# LOC100277261, 50S ribosomal protein L12-1, Zea mays

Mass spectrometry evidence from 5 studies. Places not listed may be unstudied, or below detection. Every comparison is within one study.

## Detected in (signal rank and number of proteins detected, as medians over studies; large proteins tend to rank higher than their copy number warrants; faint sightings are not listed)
- leaf (Zea mays with Bipolaris maydis)  #7 of 680 (1 study)
- leaf  #140 of 1500 (3 studies, 140 to 340)

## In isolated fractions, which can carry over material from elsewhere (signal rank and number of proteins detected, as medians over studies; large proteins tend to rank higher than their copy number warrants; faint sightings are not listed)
- leaf, depleted of abundant proteins  #260 of 2100 (1 study)

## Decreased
- low nitrogen (10% N) vs high nitrogen (100% N), in leaves of popcorn inbred line P2 (high nitrogen use efficiency) at V6 stage: 2.4× (n=3)
- drought (10 days) vs well-watered, in inbred B73, in RuBisCO-depleted leaf extracts of maize inbred B73: 1.8× (n=3)
- PEG osmotic stress vs control in sensitive line, in leaves of popcorn maize seedlings of the osmotic-sensitive inbred line 1877-3: 9.5× (n=3)